**Growth factor receptor-bound protein 10 (GRB10) in Homo sapiens**

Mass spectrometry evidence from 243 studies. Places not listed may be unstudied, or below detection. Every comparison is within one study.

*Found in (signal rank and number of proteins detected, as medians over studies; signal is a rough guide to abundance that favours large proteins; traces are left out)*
* K029A cells [#1200 of 6600 (1 study)]
* LNCaP cells [#1300 of 6300 (5 studies, 470 to 4000)]
* NCI-H660 cells [#2100 of 9500 (1 study)]
* DU145 cells [#1800 of 6000 (1 study)]
* placenta barrier model [#1900 of 7000 (1 study)]
* patient-derived glioblastoma cells [#1600 of 4100 (1 study)]
* HCCLM3 cells [#1900 of 5800 (1 study)]
* SU-DIPGXIII cells [#1300 of 2600 (1 study)]
* brain endothelial cells [#2400 of 8500 (1 study)]
* blood outgrowth endothelial cells [#2500 of 8300 (1 study)]
* NCI-H1650 cells [#1600 of 3300 (1 study)]
* kidney tubules [#1900 of 5000 (1 study)]
* MFM223 and MDA-MB-231 cells [#2300 of 6900 (1 study)]
* kidney endothelial cells [#2600 of 8500 (1 study)]
* prostate cancer cells [#2800 of 9600 (1 study)]
* diffuse intrinsic pontine glioma cells [#1800 of 4100 (1 study)]
* liver sinusoidal endothelial cells [#2400 of 6800 (1 study)]
* lung endothelial cells [#2800 of 8500 (1 study)]
* U-87 MG cells [#2800 of 7900 (2 studies, 2600 to 2900)]
* aortic endothelial cells [#2400 of 6100 (2 studies, 2200 to 2700)]
* KM12SM cells [#2600 of 6700 (1 study)]
* platelets [#1900 of 3300 (2 studies, 1600 to 2100)]
* KM12C cells [#2700 of 6800 (1 study)]
* iPSC-derived dopaminergic neurons [#3100 of 8800 (1 study)]
* soleus muscle [#2500 of 5800 (1 study)]
* germinal vesicle oocytes [#2600 of 6000 (1 study)]
* cardiac endothelial cells [#3100 of 8400 (1 study)]
* hESC-derived organoids [#2800 of 7200 (1 study)]
* umbilical vein endothelial cells [#2600 of 5900 (3 studies, 2000 to 3500)]
* HL-60 cells [#2600 of 5600 (2 studies, 2100 to 3000)]
* H4 cells [#2500 of 5100 (1 study)]
* exocrine pancreas [#2700 of 5800 (2 studies, 2200 to 3100)]
* glioma stem cells [#3300 of 8500 (2 studies, 3100 to 3400)]
* renal proximal tubular epithelial cells (Homo sapiens with BK polyomavirus) [#3100 of 7500 (1 study)]
* renal proximal tubular epithelial cells [#3100 of 7500 (1 study)]
* brain microvascular endothelial cells [#2500 of 4900 (5 studies, 1900 to 2800)]
* HUVEC [#3200 of 7500 (4 studies, 2000 to 4200)]
* iPSC-derived endothelial cells [#3000 of 6700 (1 study)]
* SUM159PT cells [#3000 of 6800 (2 studies, 2800 to 3300)]
* H460 cells [#3000 of 6500 (1 study)]
* liver endothelial cells [#3500 of 8400 (1 study)]
* KURAMOCHI cells [#2700 of 5100 (1 study)]
* trophectoderm-like cells [#3600 of 8600 (1 study)]
* SET-2 cells [#3000 of 5900 (1 study)]
* dermal fibroblasts [#3200 of 7100 (2 studies, 2500 to 4000)]
* pancreatic islets [#3000 of 5800 (2 studies, 2400 to 3500)]
* IGROV1 cells [#2800 of 5200 (1 study)]
* LNCaP AI cells [#3300 of 6700 (1 study)]
* K562 cells [#3200 of 6600 (14 studies, middle half 3000 to 3800)]
* U1 cells (Homo sapiens with Human immunodeficiency virus 1) [#3200 of 6400 (1 study)]
* embryoid bodies [#3400 of 7200 (1 study)]
* blastocyst [#3100 of 5800 (1 study)]
* U251 cells [#3300 of 6600 (2 studies, 3300 to 3400)]
* A-498 cells [#3600 of 7400 (1 study)]
* MEG-01 cells [#3600 of 7400 (1 study)]
* 2-cell embryo [#3300 of 6100 (1 study)]
* lung microvascular endothelial cells [#2900 of 4600 (1 study)]
* T47D cells [#2900 of 4800 (1 study)]
* melanoma cells [#3700 of 7400 (1 study)]
* MV4-11 cells [#3700 of 7400 (1 study)]
* BT-474 cells [#3300 of 6100 (3 studies, 3100 to 5000)]
* endothelial colony forming cells [#3900 of 8300 (1 study)]
* U-937 cells [#3400 of 6100 (4 studies, 2700 to 4000)]
* Flp-In T-REx 293 cells [#4100 of 8300 (1 study)]
* GAMG cells [#3700 of 7000 (2 studies, 3500 to 3900)]
* induced pluripotent stem cells [#3900 of 7800 (11 studies, middle half 3300 to 4300)]
* iPS cells [#3800 of 7100 (2 studies, 2500 to 5100)]
* NT2-D1 cells [#3100 of 4800 (1 study)]
* OCI-AML5 cells [#3400 of 5900 (1 study)]
* KM12 cells [#3700 of 6700 (1 study)]
* dermal lymphatic endothelial cells [#3100 of 4600 (1 study)]
* DKFZ-BT40 cells [#3400 of 5600 (1 study)]
* UT-7 cells [#3500 of 5900 (1 study)]
* BT40 cells [#3100 of 4600 (1 study)]
* embryonic stem cells [#4400 of 9000 (3 studies, 3000 to 4600)]
* BT-549 cells [#3200 of 4800 (1 study)]
* D283 Med cells [#4500 of 9600 (1 study)]
* patient-derived tumoroids [#3800 of 6600 (1 study)]
* LM2 cells [#4000 of 7400 (1 study)]
* SKM-1 cells [#3600 of 6000 (1 study)]
* ES-2 cells [#3300 of 4800 (1 study)]
* MOLM-13 cells [#3900 of 6600 (2 studies, 1800 to 6000)]
* HT-1080 cells [#4500 of 8900 (1 study)]
* telencephalic organoids [#3700 of 5900 (1 study)]
* coronary artery endothelial cells [#3300 of 4800 (1 study)]
* HAP1 cells [#4100 of 7200 (7 studies, 3300 to 5500)]
* LS180 cells [#5000 of 11000 (1 study)]
* cerebral organoids [#4100 of 7200 (2 studies)]
* DKFZ-BT66 cells [#3700 of 5700 (1 study)]
* MDA-MB-231 cells [#4100 of 7000 (8 studies, middle half 3900 to 4600)]
* urothelial cells (Homo sapiens with BK polyomavirus) [#4300 of 7500 (1 study)]
* urothelial cells [#4300 of 7500 (1 study)]
* MelJuSo cells [#4000 of 6700 (1 study)]
* NCI-H1975 cells [#4400 of 7900 (1 study)]
* Huh7 cells [#4900 of 9800 (3 studies, 4200 to 5200)]
* HEK293T cells [#4400 of 8000 (10 studies, middle half 4000 to 4900)]
* MD55A3 cells [#4400 of 7700 (1 study)]
* exocrine pancreas parenchyma [#3800 of 5900 (1 study)]
* glioblastoma cells [#4700 of 8700 (2 studies, 4300 to 5000)]
* prefrontal cortex [#4700 of 8500 (1 study)]
* Calu-3 cells [#4400 of 7400 (2 studies, 4100 to 4600)]
* HEL92.1.7 cells [#3900 of 5800 (1 study)]
* pancreatic stroma [#3700 of 5300 (1 study)]
* A549 cells [#4400 of 7300 (11 studies, middle half 3800 to 5000)]
* PC-3 cells [#4400 of 7500 (4 studies, 2900 to 4900)]
* SK-MEL-28 cells [#5300 of 11000 (1 study)]
* U2OS cells [#4500 of 7800 (6 studies, 3500 to 6500)]
* HFFF-TERT fibroblasts (Homo sapiens with human cytomegalovirus) [#4400 of 7300 (1 study)]
* Caco-2 cells [#4500 of 7400 (1 study)]
* 1321N1 cells [#5400 of 11000 (1 study)]
* NB4 cells [#4000 of 6000 (1 study)]
* AsPC-1 cells [#4300 of 6700 (1 study)]
* Caco-2 cells (Homo sapiens with Severe acute respiratory syndrome coronavirus 2) [#4600 of 7400 (1 study)]
* iPSC-derived neurons [#4800 of 8200 (2 studies, 3900 to 5800)]
* A375 cells [#4600 of 7400 (2 studies, 3900 to 5400)]
* cancer cell lines [#4600 of 7300 (1 study)]
* Calu-3 cells (Homo sapiens with Severe acute respiratory syndrome coronavirus 2) [#4700 of 7400 (3 studies, 4100 to 4900)]
* PANC-1 cells [#4800 of 7800 (1 study)]
* MEL202 R625G-DEG cells [#4800 of 7900 (1 study)]
* foreskin fibroblasts [#4700 of 7200 (1 study)]
* SEM cells [#5000 of 8100 (1 study)]
* HEK293 cells [#4700 of 7200 (15 studies, middle half 4200 to 4900)]
* HepG2 cells [#5100 of 8200 (1 study)]
* hTERT RPE-1 cells [#5000 of 7800 (2 studies, 4500 to 5400)]
* kidney tubular epithelial cells [#5400 of 9200 (1 study)]
* iPSC-derived astrocytes (Homo sapiens with JC polyomavirus) [#4900 of 7600 (1 study)]
* 293T cells [#4900 of 7600 (1 study)]
* 293T cells (Homo sapiens with Severe acute respiratory syndrome coronavirus 2) [#4900 of 7600 (1 study)]
* SaOS-2 cells [#4700 of 7000 (1 study)]
* Flp-In 293 cells [#5000 of 7700 (1 study)]
* RKO cells [#4900 of 7300 (1 study)]
* DLD-1 cells [#5600 of 9300 (2 studies, 5400 to 5700)]
* PSN1 cells [#5500 of 8900 (1 study)]
* Mast97 cells [#5500 of 8700 (1 study)]
* leukemic stem/progenitor cells [#5200 of 7800 (1 study)]
* iPSC-derived cardiomyocytes [#5600 of 8800 (2 studies, 4400 to 6700)]
* HFFF-TERT fibroblasts (Homo sapiens with Human betaherpesvirus 5) [#5300 of 7800 (1 study)]
* HEK293 Flp-In cells [#5600 of 8400 (1 study)]
* MDA-MB-468 cells [#5700 of 8800 (2 studies, 4700 to 6800)]
* LPS141 cells [#5600 of 8200 (1 study)]
* lentoid bodies [#5800 of 8700 (1 study)]
* SW1463 cells [#5800 of 8600 (1 study)]
* HCT116 cells [#6700 of 11000 (1 study)]
* T-REx-293 cells [#6200 of 8900 (1 study)]
* head and neck squamous cell carcinoma tumor [#6400 of 9200 (1 study)]

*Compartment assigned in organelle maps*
* cytosol [NCI-H1568 cells, SGBS preadipocytes]
* nucleus (UniProt gives cytoplasm) [U2OS cells]

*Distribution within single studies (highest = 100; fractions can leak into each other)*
* central nervous system cancer cell lines 100, biliary tract cancer cell lines 68, stomach cancer cell lines 67, skin cancer cell lines 65, down to soft tissue cancer cell lines 20
* HCC1187 cells 100, HCC70 cells 53, BT-549 cells 36, HCC1954 cells 36, down to LCC2 cells 21
* T47D cells 100, MDA-MB-157 cells 75, CAL-51 cells 51, HCC1419 cells 49, down to MCF7 cells 36
* MDA-MB-231 cells 100, BT-549 cells 79, HCC1599 cells 73, HCC2157 cells 69, down to MDA-MB-453 cells 51
* liver sinusoidal endothelial cells 100, hepatocytes 13, hepatic stellate cells 12, Kupffer cells 7
* induced pluripotent stem cells 100, embryoid bodies 96, foreskin fibroblasts 56
* induced pluripotent stem cells 100, HT-29 cells 26, RKO cells 22
* SET-2 cells 100, U-937 cells 92, OCI-AML5 cells 69, UT-7 cells 65, down to MOLM-13 cells 16
* PEER cells 100, SEM cells 83, SUP-B15 cells 75, NALM-6 cells 73, down to DND-41 cells 17
* HUVEC 100, iPSC-derived endothelial cells 51, induced pluripotent stem cells 22
* K562 cells 100, NCI-H1975 cells 68, LPS141 cells 35, SK-MEL-2 cells 33, down to SK-MEL-147 cells 25
* LNCaP cells 100, GAMG cells 65, K562 cells 55, U2OS cells 40, down to MCF7 cells 4
* MOLM-16 cells 100, K562 cells 62, NOMO-1 cells 36

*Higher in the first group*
* human 22Rv1 prostate cancer cells vs human RWPE-1 benign prostate epithelial cells | 22Rv1 prostate cancer cells vs benign RWPE-1 cells, both in MEM | quantified only in 22Rv1 (n=3)
* differentiated polarized monolayers of human ARPE-19 cells | LPS (24 h) vs untreated | 1.5× (n=3)
* human ASC/TERT1 adipose-derived mesenchymal stem cells carrying an empty vector | osteogenic induction for 14 days vs growth medium (day 0), mock control cells | 1.5× (n=3)
* adipocytes differentiated in culture from stromal vascular fraction cells of human subcutaneous adipose tissue | rosiglitazone vs solvent control | 2× (n=7)
* human HCCLM3 hepatocellular carcinoma cells | TGFB1 (10 ng/mL, 48 h) vs untreated | 3.6× (n=3)
* human HCT116 cells with auxin-inducible degron-tagged UPF1 | auxin-induced UPF1 depletion (24 h) vs DMSO | 1.6× (n=4)
* crude chromatin fraction of human HEK293 cells | heat shock vs control | 3.2× (n=3)
* crude chromatin fraction of human HEK293 cells | heat shock followed by recovery vs control | 2.2× (n=3)
* human HEK293 cells | SDHA knockout vs control | 2.2× (n=3)
* human HEK293T cells | OX40L overexpression vs wild type | quantified only in OX40L cells (n=4)
* human iPSC-derived endothelial cells vs human induced pluripotent stem cells | iPSC-derived endothelial cells (day 21) vs undifferentiated iPSCs | 2.3× (n=3)
* human induced pluripotent stem cells differentiated into keratinocytes in culture | passage 0 vs day 17 of differentiation | 1.6× (n=5)
* human LM3 hepatocellular carcinoma cells | MALAT1 knockdown vs negative control | quantified only in MALAT1 knockdown (n=3)
* human LNCaP prostate cancer cells vs human RWPE-1 benign prostate epithelial cells | LNCaP prostate cancer cells vs benign RWPE-1 cells, both in MEM | quantified only in LNCaP (n=3)
* human MCF10A cells | TGF-β1 (10 days) vs untreated | 2.1× (n=2)
* chromatin-enriched fraction of human H9 naive pluripotent stem cells | DNMT3L knockout vs wild type | 2.3× (n=3)
* human OMM2.5 uveal melanoma cells expressing Cas9 with a doxycycline-inducible CDS2 sgRNA | doxycycline-induced CDS2 knockout vs DMSO vehicle | 1.7× (n=3)
* human PC-3 prostate cancer cells | long-term zinc treatment vs untreated | 1.6× (n=3)
* human PC3 prostate cancer cells vs human RWPE-1 benign prostate epithelial cells | PC3 prostate cancer cells vs benign RWPE-1 cells, both in MEM | quantified only in PC3 (n=3)
* in vitro differentiated human SGBS adipocytes | 10 µM TCBPA vs DMSO (4 days) | 1.6× (n=4)
* in vitro differentiated human SGBS adipocytes | 10 µM TBBPA vs DMSO (8 days) | 1.6× (n=4)
* in vitro differentiated human SGBS adipocytes | 10 µM TCBPA vs DMSO (8 days) | 1.6× (n=4)
* human SW1222 colorectal cancer cells | acidic pH 6.4 vs pH 7.4, both in hypoxia | 1.6× (n=3)
* human THP-1 monocytic cells | 40 nM bis-HTE-dd-cGAMP for 18 h vs untreated | 2.7× (n=4)

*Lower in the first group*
* human A375 melanoma cells | riboflavin-deficient vs 1 µM riboflavin medium, 144 h | 1.6× (n=5)
* human A375 melanoma cells | CR-1-31-B (10 nM, 36 h) vs DMSO | 1.8× (n=4)
* BRAF-inhibitor-resistant human A375R melanoma cells selected with PLX4032 vs human A375 melanoma cells | BRAF-inhibitor-resistant A375R vs parental A375, both DMSO-treated | quantified only in A375 DMSO (n=4)
* 10-week cortical organoids differentiated from human induced pluripotent stem cells vs human induced pluripotent stem cells (UCLiOO017-A-1 line) | cortical organoids (IDMA medium) vs undifferentiated iPSCs | quantified only in iPSC (n=3)
* human neural stem cells differentiated in culture for 14 days vs human neural stem cells in culture | 14 days of differentiation (PBS) vs undifferentiated | 1.6× (n=3)
* patient-derived GNS166 glioma stem cells cultured as adherent neural stem cell cultures | 5 µM FRB44 vs untreated | 1.5× (n=4)
* patient-derived GNS166 glioma stem cells cultured as adherent neural stem cell cultures | 5 µM FRB56 vs untreated | 1.9× (n=4)
* human HCT-116 colon cancer cells | CB039 (24 h) vs DMSO | 1.8× (n=4)
* human HEK293T cells | MG132 vs DMSO in complete medium | 1.6× (n=4)
* human HEK293T cells | MG132 vs DMSO in cysteine-free medium | 2× (n=4)
* proliferative early-passage human IMR90 lung fibroblasts | DMAG-17 (3 days) vs untreated | 1.7× (n=3)
* H9 human embryonic stem cells differentiating into induced neurons by NGN2 induction | day 1 vs day 0 of neuronal differentiation | 1.3× (n=2)
* H9 human embryonic stem cells differentiating into induced neurons by NGN2 induction | day 2 vs day 0 of neuronal differentiation | 1.9× (n=2)
* H9 human embryonic stem cells differentiating into induced neurons by NGN2 induction | day 4 vs day 0 of neuronal differentiation | 3.3× (n=2)
* H9 human embryonic stem cells differentiating into induced neurons by NGN2 induction | day 6 vs day 0 of neuronal differentiation | 2.7× (n=2); this study has 3 more such comparisons
* human iPSC-derived cells carrying doxycycline-inducible NGN2, cultured feeder-free | day 7 of neuronal induction vs undifferentiated iPSCs | 2.1× (n=3)
* human induced pluripotent stem cells differentiated into keratinocytes in culture | day 17 of differentiation vs day 0 | 5.1× (n=5)
* human KOLF2.1J iPSCs differentiated into neurons in culture | day 3 of neuronal differentiation vs undifferentiated iPSCs | 1.9× (n=5)
* human KOLF2.1J iPSCs differentiated into neurons in culture | day 7 of neuronal differentiation vs undifferentiated iPSCs | 3.1× (n=5)
* human KOLF2.1J iPSCs differentiated into neurons in culture | day 10 of neuronal differentiation vs undifferentiated iPSCs | 2.5× (n=5)
* human KOLF2.1J iPSCs differentiated into neurons in culture | day 14 of neuronal differentiation vs undifferentiated iPSCs | 2.1× (n=5); this study has 2 more such comparisons
* human Ff-I01 iPSCs differentiated into hepatocyte-like cells in 2D culture | day 7 of differentiation vs day 0 iPSCs | 1.4× (n=3)
* human Ff-I01 iPSCs differentiated into hepatocyte-like cells in 2D culture | day 9 of differentiation vs day 0 iPSCs | 1.4× (n=3)
* human Ff-I01 iPSCs differentiated into hepatocyte-like cells in 2D culture | day 11 of differentiation vs day 0 iPSCs | 1.9× (n=3)
* human Ff-I01 iPSCs differentiated into hepatocyte-like cells in 2D culture | day 13 of differentiation vs day 0 iPSCs | 2.4× (n=3); this study has 2 more such comparisons
* human K029A melanoma cells | chronic BRAF-inhibitor resistant vs parental, both DMSO-treated | 11× (n=3)
* human K562 chronic myeloid leukemia cells and their imatinib-resistant derivative ImR | imatinib-resistant ImR vs parental K562, both drug-free | 1.5× (n=4)
* human LNCaP cells grown in charcoal-stripped serum medium | 10 nM R1881 vs ethanol vehicle | 2.5× (n=3)
* human LNCaP cells | compound T (48 h) vs DMSO | 2.3× (n=3)
* human LUHMES cells differentiated towards neurons in culture | day 15 of differentiation vs day 0, wild type | 1.5× (n=3)
* human NB1 neuroblastoma cells | ALKAL2 with lorlatinib vs ALKAL2 alone, 24 h | 1.6× (n=2)
* pancreatic cells differentiated in vitro from human embryonic stem cell line HUES8 | day 59 duct-like organoids vs day 13 pancreatic progenitors | 1.3× (n=3)
* human ReNcell neural stem cells differentiated into neurons | day 3 vs day 0 of neuronal induction, 2D culture | 2.5× (n=2)
* human ReNcell neural stem cells differentiated into neurons | day 8 vs day 0 of neuronal induction, 2D culture | 2.9× (n=2)
* human ReNcell neural stem cells differentiated into neurons | day 18 vs day 0 of neuronal induction, 2D culture | 3.2× (n=2)
* human ReNcell neural stem cells differentiated into neurons | day 3 vs day 0 of neuronal induction, 3D culture | 3.3× (n=2); this study has 2 more such comparisons
* human SEM B-cell acute lymphoblastic leukemia cells carrying an auxin-inducible degron on CTCF | CTCF degradation by IAA (24 h) vs untreated | 1.4× (n=3)
* human SEM B-cell acute lymphoblastic leukemia cells carrying an auxin-inducible degron on CTCF | CTCF degradation by IAA (48 h) vs untreated | 1.4× (n=3)
* human naive pluripotent stem cells differentiated in 2D culture toward trophectoderm | 2% DMSO vs N2B27 medium without DMSO | 1.6×
* human U1 promonocytic cells latently infected with HIV-1 | prostratin vs untreated | 1.5× (n=3)

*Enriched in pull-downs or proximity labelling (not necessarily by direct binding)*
* streptavidin pull-downs of biotinylated proteins from human cells with doxycycline-inducible TurboID fusions | RAF1-TurboID vs GFP-TurboID, both in full medium | 2.3× (n=3)
* His-PARP10 pull-downs from human HCT116 cell lysate | PARP10 pull-down vs control pull-down | quantified only in PARP10 (n=4)
* GFP-Trap pull-downs from human HEK-293 T-REx Flp-In cells | GFP-METTL9 pull-down vs GFP alone | quantified only in GFP-METTL9 (n=3)
* anti-FLAG pull-downs from human HEK293T cells | NUDT5-3xFlag pull-down vs untagged control pull-down | 2.2× (n=3, technical repeats)
* streptavidin pull-downs from human U87MG glioma cells | surface-biotinylated capture vs control capture, hypoxia | quantified only in Surface hypoxia (n=3)

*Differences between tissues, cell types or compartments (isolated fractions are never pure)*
* Homo sapiens | fibroblasts vs iPSCs | 1.7× lower (n=3)
* Homo sapiens | foreskin fibroblasts vs H9 embryonic stem cells | 1.4× lower (n=3)
* Homo sapiens | immortalized HCMEC/D3 cells vs primary HBMVEC | 2.7× lower (n=3)
* Homo sapiens | HepG2 cells vs PH5CH hepatocytes | 3.6× lower (n=3)
* Homo sapiens | HLE cells vs PH5CH hepatocytes | 5.7× lower (n=3)
* Homo sapiens | HT-29 cells vs iPSCs | 3.8× lower (n=3)
* Homo sapiens | HUVECs vs iPSCs | 4× higher (n=3)
* Homo sapiens | hiPS cells vs HEK293 cells, both carrying inducible KRAB-dCas9 | 5× higher (n=3)
* Homo sapiens | KURAMOCHI vs OVSAHO cells | quantified only in KURAMOCHI (n=6)
* Homo sapiens | KURAMOCHI vs NIHOVCAR3 cells | 3.8× higher (n=6)
* Homo sapiens | KURAMOCHI vs CAOV3 cells | 1.7× higher (n=6)
* Homo sapiens | liver sinusoidal endothelial cells vs hepatocytes | 6.4× higher (n=3)
* Homo sapiens | islets vs exocrine tissue, non-pregnant | 1.8× lower (n=6)
* Homo sapiens | RKO cells vs iPSCs | 4.5× lower (n=3)

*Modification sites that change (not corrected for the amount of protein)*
* S104 phosphorylation (Q13322): human 5637 bladder cancer cells | hypoxia and glucose deprivation vs normoxia and glucose-replete | quantified only in 5637 normoxia (n=3)
* S104 phosphorylation (Q13322): human cardiac myocytes (HCM) in culture | 10% serum (10 min) vs untreated | 1.6× lower (n=4)
* S104 phosphorylation (Q13322): human NCI-H358 lung cancer cells | MRTX1257 (72 h) vs DMSO | 1.5× lower (n=4)
* S104 phosphorylation (Q13322): human HCT116 cells | Salmonella infection (30 min) vs uninfected | 1.7× lower (n=3)
* S104 phosphorylation (Q13322): human HEK293 cells | 14H SGK inhibitor vs DMSO, both with IGF1 | 1.8× lower (n=3)
* S104 phosphorylation (Q13322): human MCF7 breast cancer cells | long-term oestrogen deprivation (LTED) vs estradiol-supplemented wild type | 5.4× lower (n=3)
* S104 phosphorylation (Q13322): human MIA PaCa-2 pancreatic cancer cells | MRTX1257 (24 h) vs DMSO | 1.3× lower (n=4)
* S104 phosphorylation (Q13322): human OVCAR5 ovarian cancer cells | cisplatin for 24 h vs untreated, V5-CT45 cells | quantified only in CT45 untreated (n=4)
* S104 phosphorylation (Q13322): human retinal pigment epithelial cells | okadaic acid vs untreated | 1.4× higher (n=3)
* S104 phosphorylation (Q13322): human RPE1 epithelial cells | DYRK1B-SFB overexpression (doxycycline, 36 h) vs DYRK1B control line | 1.4× lower (n=2)
* S104 phosphorylation (Q13322): human RPE-1 retinal pigment epithelial cells | DYRK1A(WT)-SFB overexpression vs parental | 1.8× lower (n=4)
* S104 phosphorylation (Q13322): human RPE-1 retinal pigment epithelial cells | kinase-dead DYRK1A(K188R)-SFB vs wild-type DYRK1A-SFB overexpression | 1.9× higher (n=4)
* S104 phosphorylation (Q13322): human pluripotent stem cells differentiating into cerebral organoids | 4 days vs 0 min of differentiation | 1.3× lower (n=4)
* S150 phosphorylation (Q13322): human cardiac myocytes (HCM) in culture | 10% serum (10 min) vs untreated | 42× lower (n=4)
* S150 phosphorylation (Q13322): human U251 glioblastoma cells | 10 µM L41 (72 h) vs untreated | 2.1× lower (n=4)
* S158 phosphorylation (Q13322): human U251 glioblastoma cells | 10 µM L41 (72 h) vs untreated | 2.1× lower (n=4)
* S418 phosphorylation (Q13322): human pluripotent stem cells differentiating into cerebral organoids | 4 days vs 0 min of differentiation | 1.5× lower (n=4)
* S418 phosphorylation (Q13322): human pluripotent stem cells differentiating into cerebral organoids | 8 days vs 0 min of differentiation | 1.5× lower (n=4)
* S418 phosphorylation (Q13322): human U251 glioblastoma cells | 10 µM ALGERNON (72 h) vs untreated | 1.6× higher (n=4)
* S428 phosphorylation (Q13322): human A549 cells | HBSS starvation (1 h) vs fed DMEM | 3.1× lower (n=6)
* S428 phosphorylation (Q13322): human cardiac myocytes (HCM) in culture | 10% serum (10 min) vs untreated | 1.6× lower (n=4)
* S428 phosphorylation (Q13322): human ML-1 cells | 10% serum (10 min) vs untreated | 24× lower (n=4)
* S474 phosphorylation (Q13322): human A549 cells | HBSS starvation (1 h) vs fed DMEM | 3.2× lower (n=6)
* S476 phosphorylation (Q13322): human A549 cells | HBSS starvation (1 h) vs fed DMEM | 3.2× lower (n=6)
* S476 phosphorylation (Q13322): human A549 cells | rapamycin (1 h) vs untreated in DMEM | 5.6× lower (n=6)
* T422 phosphorylation (Q13322): human retinal pigment epithelial cells | USP7 inhibitor (2 h) vs untreated | 1.9× higher (n=3)
* T422 phosphorylation (Q13322): human retinal pigment epithelial cells | USP7 inhibitor (4 h) vs untreated | 2.2× higher (n=2)
* T422 phosphorylation (Q13322): human retinal pigment epithelial cells | okadaic acid vs untreated | 1.7× higher (n=3)